## Methanococcus maripaludis mcrB, Methyl-coenzyme M reductase subunit beta

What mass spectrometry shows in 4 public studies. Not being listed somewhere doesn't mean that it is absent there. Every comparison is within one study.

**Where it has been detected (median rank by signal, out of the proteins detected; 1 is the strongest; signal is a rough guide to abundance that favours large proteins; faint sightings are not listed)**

- cultured cells (Methanococcus maripaludis with Desulfovibrio vulgaris)	no. 11 of 3000 (1 study)
- cultured cells	no. 6 of 710 (4 studies, 2 to 54)

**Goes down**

- syntrophic coculture of Methanococcus maripaludis and Desulfovibrio vulgaris; HR2 coculture sample 300 vs ancestral coculture: 3.2× (n=5)
- syntrophic coculture of Methanococcus maripaludis and Desulfovibrio vulgaris; HR2 coculture sample 1000 vs ancestral coculture: 5.4× (n=5)